Title: PA2604 (Uncharacterized protein PA2604), Pseudomonas aeruginosa [Q03268]

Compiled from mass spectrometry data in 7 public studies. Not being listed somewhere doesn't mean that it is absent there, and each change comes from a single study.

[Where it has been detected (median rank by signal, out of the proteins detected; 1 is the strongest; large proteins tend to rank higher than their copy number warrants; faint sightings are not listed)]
- cultured cells — no. 1400 of 3400 (4 studies, 1100 to 2100)

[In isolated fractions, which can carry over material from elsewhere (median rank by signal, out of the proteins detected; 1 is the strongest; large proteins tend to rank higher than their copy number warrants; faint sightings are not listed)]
- cultured cells, membranes — no. 810 of 3600 (1 study)

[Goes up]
- Pseudomonas aeruginosa cultured in LB medium to early stationary phase; oxaborole-resistant mutant 5 vs wild type: quantified only in Mutant 5 (n=4)
- Pseudomonas aeruginosa cultured in LB medium to early stationary phase; oxaborole-resistant mutant 7 vs wild type: quantified only in Mutant 7 (n=4)
- Pseudomonas aeruginosa cultured in LB medium to early stationary phase; oxaborole-resistant mutant 11 vs wild type: quantified only in Mutant 11 (n=4)

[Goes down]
- Pseudomonas aeruginosa PAO1 cells grown in LB; 60 min vs 0 min after spectinomycin, in wild type: 1.4× (n=3)